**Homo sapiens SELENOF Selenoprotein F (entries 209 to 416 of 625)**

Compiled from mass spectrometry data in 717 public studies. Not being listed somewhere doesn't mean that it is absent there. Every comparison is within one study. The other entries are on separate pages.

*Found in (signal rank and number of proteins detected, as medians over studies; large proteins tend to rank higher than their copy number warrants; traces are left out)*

* HSMM-C3 cells; no. 2100 of 4100 (1 study)
* LGG275 astrocytoma cells; no. 2400 of 5300 (1 study)
* colorectal cancer organoids; no. 2700 of 6300 (2 studies, 2100 to 3200)
* colon goblet cells; no. 2800 of 6800 (1 study)
* pericytes (Homo sapiens with Severe acute respiratory syndrome coronavirus 2); no. 2700 of 6500 (1 study)
* HEL cells; no. 2500 of 5500 (1 study)
* enteroids; no. 2700 of 6300 (1 study)
* low-density neutrophils; no. 1900 of 3200 (1 study)
* pancreatic tumor epithelium; no. 1900 of 3200 (1 study)
* SK-MEL-239 cells; no. 2300 of 4700 (1 study)
* A1847 cells; no. 2200 of 4400 (1 study)
* articular chondrocytes; no. 2900 of 7200 (1 study)
* myoblasts; no. 2000 of 3400 (1 study)
* synovial fibroblasts; no. 2200 of 4100 (2 studies, 810 to 3600)
* BT-549 cells; no. 2900 of 7000 (1 study)
* Jurkat cells; no. 2800 of 6500 (12 studies, middle half 1700 to 3700)
* soleus muscle; no. 2600 of 5800 (1 study)
* pericytes (Homo sapiens with Human immunodeficiency virus 1 with Severe acute respiratory syndrome coronavirus 2); no. 2800 of 6500 (1 study)
* CD4+CCR6+ T cells; no. 2400 of 5000 (1 study)
* skeletal muscle; no. 1700 of 2500 (2 studies, 1300 to 2200)
* cancer-associated fibroblasts; no. 2800 of 6700 (2 studies, 2200 to 3400)
* lymphoblastoid cells; no. 2100 of 3600 (2 studies, 1400 to 2700)
* HMEC-1 cells; no. 2000 of 3300 (1 study)
* chronic lymphocytic leukemia cells; no. 2200 of 4000 (2 studies, 1600 to 2800)
* urinary bladder; no. 2300 of 4600 (1 study)
* QH cells; no. 2100 of 3500 (1 study)
* gastric cancer cell lines; no. 3000 of 7500 (1 study)
* ovarian tumor; no. 3000 of 7300 (3 studies, 2400 to 3900)
* SF188 cells; no. 1800 of 2800 (1 study)
* OMM2.5 cells; no. 2000 of 3400 (1 study)
* stratum corneum; no. 2100 of 3500 (1 study)
* K562 cells; no. 2900 of 7000 (11 studies, middle half 2600 to 3500)
* KM12 cells; no. 2900 of 6700 (1 study)
* dermal lymphatic endothelial cells; no. 2400 of 4600 (1 study)
* AML blasts; no. 2700 of 5800 (2 studies, 1900 to 3400)
* CHLA-266 cells; no. 1800 of 2700 (1 study)
* A375 cells; no. 2700 of 6000 (7 studies, 2100 to 4400)
* blood; no. 2100 of 3400 (1 study)
* Huh7 cells (Homo sapiens with Severe acute respiratory syndrome coronavirus 2); no. 3100 of 7600 (1 study)
* blastocyst; no. 2700 of 5800 (1 study)
* HT-1080 cells; no. 3300 of 8500 (2 studies, 3000 to 3600)
* SK-N-SH cells (Homo sapiens with Severe acute respiratory syndrome coronavirus 2); no. 2400 of 4600 (1 study)
* SK-MEL-147 cells; no. 3200 of 8000 (1 study)
* bone marrow mesenchymal stromal cells; no. 2500 of 4800 (2 studies, 2100 to 2800)
* SW1463 cells; no. 3300 of 8600 (1 study)
* U937 cells; no. 2600 of 5400 (6 studies, 1200 to 4000)
* pancreas; no. 2800 of 6200 (3 studies, 1700 to 3400)
* blood neutrophils; no. 2300 of 4000 (6 studies, 1700 to 2900)
* liver; no. 2500 of 4900 (14 studies, middle half 2100 to 2700)
* neutrophils; no. 2000 of 3000 (2 studies, 1900 to 2100)
* SUP-T1 cells; no. 2000 of 3100 (1 study)
* naive T cells; no. 2700 of 5400 (1 study)
* NCI-H929 cells; no. 3300 of 8500 (1 study)
* Panc-1 cells; no. 3000 of 6800 (4 studies, 2300 to 3500)
* SET-2 cells; no. 2800 of 5900 (1 study)
* skin-derived mast cells; no. 2300 of 4100 (1 study)
* conventional CD4+ T cells; no. 2000 of 3000 (1 study)
* lung tumor; no. 2800 of 5700 (4 studies, 1900 to 3000)
* regulatory T cells; no. 2000 of 3100 (1 study)
* SH-SY5Y cells; no. 3200 of 7500 (11 studies, middle half 2100 to 4200)
* vertebra; no. 2800 of 5700 (1 study)
* myoblasts (Homo sapiens with Zika virus); no. 2100 of 3300 (1 study)
* adipose-derived stem cells; no. 2000 of 3100 (1 study)
* transplanted colon organoids; no. 2500 of 4700 (1 study)
* liver metastasis; no. 3100 of 7000 (1 study)
* thymus; no. 2000 of 3100 (1 study)
* 293T cells; no. 3200 of 7600 (1 study)
* Tig120 fibroblasts; no. 2200 of 3500 (1 study)
* NALM-6 cells; no. 3400 of 8100 (1 study)
* peripheral blood mononuclear cells; no. 2900 of 6100 (4 studies, 1800 to 4100)
* HL-60 cells; no. 2800 of 5500 (2 studies, 2400 to 3200)
* iPS cells; no. 2300 of 3800 (4 studies, 1900 to 4300)
* OVSAHO cells; no. 2600 of 5000 (1 study)
* Mono-Mac-6 cells; no. 2900 of 6000 (1 study)
* OE19 cells; no. 2100 of 3200 (1 study)
* meninges; no. 2100 of 3100 (1 study)
* internal thoracic artery endothelial cells; no. 2100 of 3000 (1 study)
* THP-1 cells; no. 2900 of 5900 (9 studies, middle half 2000 to 3400)
* LOUCY cells; no. 2300 of 3600 (1 study)
* RH36 cells; no. 2500 of 4300 (1 study)
* keratinocytes; no. 2400 of 4000 (3 studies, 2000 to 2600)
* skull; no. 2500 of 4200 (2 studies, 1500 to 3400)
* primary hepatocytes; no. 2800 of 5400 (2 studies, 2700 to 2800)
* LS174T cells; no. 2900 of 6000 (1 study)
* SUM159PT cells; no. 3000 of 6400 (3 studies, 2800 to 4700)
* Huh7 xenograft tumor (Homo sapiens with Mus musculus); no. 2500 of 4400 (1 study)
* adipose tissue mast cells; no. 2100 of 3000 (1 study)
* ME-1 cells; no. 2900 of 5800 (1 study)
* neuroepithelial stem cells; no. 2200 of 3200 (1 study)
* MCF7-TR cells; no. 2100 of 3100 (1 study)
* 293T cells (Homo sapiens with Severe acute respiratory syndrome coronavirus 2); no. 3300 of 7600 (1 study)
* OV231 cells; no. 3300 of 7200 (1 study)
* mesenchymal stem cells; no. 2700 of 4800 (4 studies, 1900 to 3300)
* NCI-H1650 cells; no. 2200 of 3300 (1 study)
* iPSC-derived retinal pigment epithelium; no. 3400 of 7600 (1 study)
* patient-derived tumoroids; no. 3200 of 6600 (1 study)
* skin; no. 2400 of 3700 (1 study)
* pluripotent stem cells; no. 2900 of 5600 (1 study)
* MOLT-4 cells; no. 2900 of 5600 (2 studies, 2400 to 3400)
* colon; no. 2700 of 4800 (3 studies, 1800 to 3300)
* HUVEC-CS cells; no. 3000 of 5900 (1 study)
* OCI-AML2 cells; no. 2800 of 5200 (2 studies, 2100 to 3600)
* MCF-7 cells; no. 3000 of 5900 (11 studies, middle half 1900 to 4400)
* AC16 cells; no. 3200 of 6500 (2 studies, 3000 to 3300)
* RCC4 cells; no. 3100 of 6300 (1 study)
* MM6 cells; no. 3000 of 5900 (1 study)
* NT2-D1 cells; no. 2700 of 4800 (1 study)
* Caco-2 cells (Homo sapiens with Severe acute respiratory syndrome coronavirus 2); no. 3400 of 7400 (1 study)
* CD34+ hematopoietic stem/progenitor cells; no. 3300 of 7000 (1 study)
* A2780 cells; no. 3400 of 7300 (3 studies, 2800 to 4300)
* WaGa cells (Homo sapiens with Merkel cell polyomavirus); no. 2500 of 4000 (1 study)
* cortical organoids; no. 3000 of 5500 (2 studies, 2500 to 3400)
* Kasumi-1 cells; no. 2700 of 4500 (3 studies, 2300 to 3200)
* U251 cells; no. 3300 of 6600 (2 studies, 3200 to 3400)
* CD4+ CAR-T cells; no. 2900 of 5100 (1 study)
* hepatocyte spheroids; no. 2400 of 3700 (1 study)
* AML cells; no. 3100 of 5800 (4 studies, 1600 to 3200)
* ileum; no. 2400 of 3500 (1 study)
* adrenal gland; no. 3400 of 6900 (2 studies, 1600 to 5200)
* intracellular in epithelial cells (Pseudomonas aeruginosa with Homo sapiens); no. 2600 of 4200 (1 study)
* MDA-MB-231 cells; no. 2900 of 5100 (13 studies, middle half 2100 to 3600)
* telencephalic organoids; no. 3100 of 5900 (1 study)
* right atrial appendage; no. 2600 of 3900 (1 study)
* gingival fibroblasts (Homo sapiens with Human alphaherpesvirus 1); no. 3000 of 5200 (1 study)
* HEK293 Flp-In cells; no. 3800 of 8400 (1 study)
* myocardium; no. 3200 of 6000 (1 study)
* HCT116 cells; no. 3200 of 6100 (16 studies, middle half 2900 to 4100)
* esophagus; no. 2800 of 4700 (2 studies, 2200 to 3400)
* glioblastoma cells; no. 3500 of 7200 (3 studies, 2100 to 4000)
* A549 cells (Homo sapiens with Human adenovirus C serotype 5); no. 3100 of 5600 (1 study)
* MCF10A cells; no. 3400 of 6800 (6 studies, 1900 to 3600)
* A-498 cells; no. 3600 of 7400 (1 study)
* LPS141 cells; no. 3400 of 6600 (1 study)
* femoral artery; no. 2500 of 3600 (1 study)
* ES-2 cells; no. 2900 of 4800 (1 study)
* colon organoids; no. 3600 of 7500 (1 study)
* CD8+ CAR-T cells; no. 3300 of 6400 (1 study)
* aortic valve; no. 2600 of 3800 (1 study)
* pericytes; no. 3400 of 6500 (1 study)
* MIA PaCa-2 cells; no. 3300 of 6100 (5 studies, 2700 to 4300)
* PEO1 cells; no. 3300 of 6300 (1 study)
* low-grade serous ovarian carcinoma cell lines; no. 3100 of 5500 (1 study)
* HEK293 cells; no. 3500 of 7100 (25 studies, middle half 3000 to 4200)
* SW620 cells; no. 3500 of 6800 (2 studies, 3000 to 4000)
* LS180 cells; no. 4400 of 11000 (1 study)
* thyroid gland; no. 2700 of 4100 (2 studies, 2500 to 2900)
* Huh7 cells (Homo sapiens with SARS coronavirus); no. 3400 of 6500 (1 study)
* HT-29 cells; no. 3900 of 8300 (4 studies, 2600 to 5100)
* AGS cells; no. 3400 of 6500 (2 studies, 3200 to 3600)
* A549-hACE2 cells (Homo sapiens with Severe acute respiratory syndrome coronavirus 2); no. 3500 of 6700 (1 study)
* RD cells; no. 3700 of 7700 (2 studies, 3000 to 4500)
* urothelial tumor cells; no. 2600 of 3700 (1 study)
* iPSC-derived cardiomyocyte differentiation culture; no. 2800 of 4400 (1 study)
* placenta barrier model; no. 3600 of 7000 (1 study)
* colon cancer cells; no. 3400 of 6100 (1 study)
* A549 cells; no. 3700 of 7300 (9 studies, middle half 3500 to 5100)
* cancer cell lines; no. 3600 of 6900 (2 studies, 3000 to 4200)
* melanoma; no. 3400 of 6100 (2 studies, 2000 to 4800)
* WM239A cells; no. 3700 of 7200 (1 study)
* ERα-CALUX cells; no. 3000 of 4700 (1 study)
* bronchoalveolar lavage fluid; no. 2900 of 4600 (1 study)
* substantia nigra; no. 3100 of 5200 (1 study)
* SIG-M5 cells; no. 3300 of 5800 (1 study)
* kidney tubular epithelial cells; no. 4200 of 9200 (1 study)
* cerebral cortex; no. 3300 of 5600 (3 studies, 2400 to 4400)
* A549-hACE2 cells; no. 3600 of 6700 (1 study)
* Caco-2 cells; no. 3600 of 6800 (3 studies, 2700 to 3800)
* valve interstitial cells; no. 3800 of 7600 (1 study)
* cardiac organoids; no. 3200 of 5200 (2 studies, 2700 to 3700)
* SNU-C5 cells (Homo sapiens with Escherichia coli); no. 4200 of 9100 (1 study)
* THP-1 cells (Homo sapiens with Semliki Forest virus); no. 3100 of 4900 (1 study)
* KG-1a cells; no. 3400 of 6000 (1 study)
* NIH:OVCAR-3 cells; no. 3100 of 4900 (1 study)
* pancreatic cancer cells; no. 3500 of 6300 (3 studies, 2600 to 4300)
* cervical squamous cell carcinoma cells; no. 3600 of 6300 (1 study)
* THP-1 macrophages (Homo sapiens with Vaccinia virus); no. 3800 of 7200 (1 study)
* neurons; no. 3400 of 5800 (1 study)
* SNU-C5 cells; no. 4000 of 8000 (1 study)
* HepG2 cells; no. 3900 of 7700 (10 studies, middle half 3100 to 4800)
* ML-2 cells; no. 3400 of 5800 (1 study)
* trophoblast stem cells; no. 3300 of 5200 (2 studies, 3000 to 3600)
* embryonic stem cells; no. 3900 of 7200 (5 studies, 1400 to 4500)
* HK-2 cells (Homo sapiens with Severe acute respiratory syndrome coronavirus 2); no. 3000 of 4300 (1 study)
* PLB-985 cells; no. 3500 of 5900 (1 study)
* DKFZ-BT40 cells; no. 3400 of 5600 (1 study)
* organotypic epidermis; no. 3800 of 6700 (1 study)
* SKM-1 cells; no. 3600 of 6000 (1 study)
* HEL92.1.7 cells; no. 3500 of 5800 (1 study)
* N/TERT keratinocytes; no. 3200 of 4700 (1 study)
* BJ-5ta cells; no. 3700 of 6400 (1 study)
* entorhinal cortex; no. 3200 of 4800 (1 study)
* HFF-1 cells (Homo sapiens with Human betaherpesvirus 5); no. 3300 of 5100 (1 study)
* OCI-Ly1 cells; no. 4200 of 7900 (1 study)
* Ewing sarcoma cells; no. 4000 of 7300 (1 study)
* Huh7 cells (Homo sapiens with MERS coronavirus); no. 3900 of 6900 (1 study)
* double-positive cells; no. 3500 of 5800 (1 study)
* perirhinal cortex; no. 3300 of 4900 (1 study)
* stem cell-derived cerebral organoids; no. 3500 of 5600 (1 study)
* BLM cells; no. 4100 of 7700 (1 study)
* H4 cells; no. 3400 of 5100 (1 study)
* kidney cortex; no. 3700 of 6200 (1 study)
* A375R cells; no. 3500 of 5600 (1 study)
* choroid plexus organoids; no. 3700 of 6300 (1 study)
* Huh7 cells; no. 4100 of 7600 (7 studies, 2700 to 7200)
* liver spheroids; no. 3700 of 5900 (1 study)
* 1BR3-hTERT cells; no. 4100 of 7400 (1 study)
* OVCAR-8 cells; no. 3800 of 6300 (2 studies, 3200 to 4400)
* SK-MEL-2 cells; no. 4300 of 8000 (1 study)